== PLAG1 (Zinc finger protein PLAG1) in Homo sapiens ==

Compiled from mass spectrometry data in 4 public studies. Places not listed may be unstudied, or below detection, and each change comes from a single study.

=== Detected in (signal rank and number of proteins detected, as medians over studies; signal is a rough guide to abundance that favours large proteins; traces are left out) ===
• adrenal gland  rank 3100 of 6300 (1 study)

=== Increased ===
• human HEK293T cells | chronic heat stress 39 °C for 1 day vs 37 °C, Hsp90β knockout | 2.2× (n=3)

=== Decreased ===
• human NCI-H929 multiple myeloma cells | KANSL2 overexpression vs empty-vector control | 1.3× (n=4)

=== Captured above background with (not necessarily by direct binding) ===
• streptavidin pull-downs of biotinylated proteins from human HEK293T cells expressing miniTurbo fusions | MAFG miniTurbo pull-down (DMSO) vs NLS-miniTurbo control | quantified only in MAFG DMSO (n=2)

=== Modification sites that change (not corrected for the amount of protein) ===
• K90 acetylation (Q6DJT9): human JJN3 multiple myeloma cells | KANSL2 knockout vs wild type | 3.1× higher (n=4)